Title: Plasmodium falciparum PF3D7_0933500 – Gamma-tubulin complex component, putative

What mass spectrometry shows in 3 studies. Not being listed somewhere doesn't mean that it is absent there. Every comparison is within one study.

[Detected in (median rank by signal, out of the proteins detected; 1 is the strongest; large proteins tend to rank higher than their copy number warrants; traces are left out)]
- gametocytes [rank 1400 of 4300 (1 study)]
- cultured cells [rank 2000 of 3800 (2 studies)]
- asexual blood stage (Plasmodium falciparum with Homo sapiens) [rank 3200 of 5900 (1 study)]

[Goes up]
- Plasmodium falciparum parasites in cultured human red blood cells, whole cell lysate; GID1 knockout vs wild type: 1.6× (n=5)
- Plasmodium falciparum parasites in cultured human red blood cells, whole cell lysate; GID2 knockout vs wild type: 2× (n=5)

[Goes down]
- Plasmodium falciparum IGP2 gametocytes in cultured human red blood cells; DPL deletion vs wild type, day 12: 1.5× (n=4)